== Staphylococcus aureus SAOUHSC_00115, Non-specific protein-tyrosine kinase ==

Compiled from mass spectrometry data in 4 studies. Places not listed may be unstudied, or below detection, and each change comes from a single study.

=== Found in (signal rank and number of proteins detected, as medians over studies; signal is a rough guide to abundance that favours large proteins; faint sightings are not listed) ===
cultured cells [#1100 of 1600 (1 study)]

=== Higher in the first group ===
Staphylococcus aureus NCTC 8325 cells grown in B medium | sorafenib-resistant isolate (2nd) vs wild type | 2.9-fold (n=4)
Staphylococcus aureus cultures exposed to acidic DMEM | pknB deletion vs wild type | 1.5-fold (n=4)

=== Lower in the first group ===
Staphylococcus aureus USA300 JE2 strains grown in Mueller-Hinton broth | monensin-resistant mutant 1 vs susceptible parent strain | 1.6-fold (n=2)
Staphylococcus aureus USA300 JE2 strains grown in Mueller-Hinton broth | monensin-resistant mutant 2 vs susceptible parent strain | 8.1-fold (n=2)
Staphylococcus aureus USA300 JE2 strains grown in Mueller-Hinton broth | monensin-resistant mutant 3 vs susceptible parent strain | 7.1-fold (n=2)
Staphylococcus aureus USA300 JE2 strains grown in Mueller-Hinton broth | monensin-resistant mutant 4 vs susceptible parent strain | 2.7-fold (n=2)

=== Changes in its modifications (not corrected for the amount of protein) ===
Y224 phosphorylation (Q2G1K7): Staphylococcus aureus cultures exposed to acidic DMEM | pknB deletion vs wild type | 2.8-fold higher (n=4)
Y225 phosphorylation (Q2G1K7): Staphylococcus aureus cultures exposed to acidic DMEM | stp deletion vs wild type | 1.7-fold higher (n=4)
Y225 phosphorylation (Q2G1K7): Staphylococcus aureus cultures exposed to acidic DMEM | pknB deletion vs wild type | 3.5-fold higher (n=4)